## PA4395 Cyclic di-GMP-binding protein PA4395 in Pseudomonas aeruginosa

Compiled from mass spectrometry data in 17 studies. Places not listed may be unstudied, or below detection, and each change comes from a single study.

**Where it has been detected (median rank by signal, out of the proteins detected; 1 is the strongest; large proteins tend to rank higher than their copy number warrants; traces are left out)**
- intracellular in epithelial cells (Pseudomonas aeruginosa with Homo sapiens)  rank 260 of 4200 (1 study)
- cultured cells (Pseudomonas aeruginosa with Pseudomonas phage WCHPA-P1)  rank 360 of 3400 (1 study)
- cultured cells  rank 330 of 2800 (11 studies, middle half 240 to 450)
- cultured cells (Pseudomonas aeruginosa with Pseudomonas phage phiKZ)  rank 490 of 3000 (2 studies, 440 to 540)

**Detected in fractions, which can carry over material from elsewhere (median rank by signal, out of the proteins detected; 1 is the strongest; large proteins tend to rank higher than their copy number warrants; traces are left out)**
- cultured cells, membranes  rank 190 of 3600 (1 study)
- cultured cells, soluble fraction  rank 170 of 2200 (1 study)
- cultured cells, extracellular vesicles  rank 230 of 1800 (1 study)
- cultured cells, cell surface  rank 200 of 930 (1 study)

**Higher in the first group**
- Pseudomonas aeruginosa cultured in LB medium to early stationary phase | oxaborole-resistant mutant 5 vs wild type | 1.7-fold (n=4)
- Pseudomonas aeruginosa cultured in LB medium to early stationary phase | oxaborole-resistant mutant 7 vs wild type | 1.8-fold (n=4)
- Pseudomonas aeruginosa cultured in LB medium to early stationary phase | oxaborole-resistant mutant 11 vs wild type | 1.7-fold (n=4)

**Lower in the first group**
- Pseudomonas aeruginosa clinical isolate LESB58 grown in cation-adjusted Mueller-Hinton broth | carbenicillin (4 h) vs untreated 4 h control | 1.9-fold (n=4)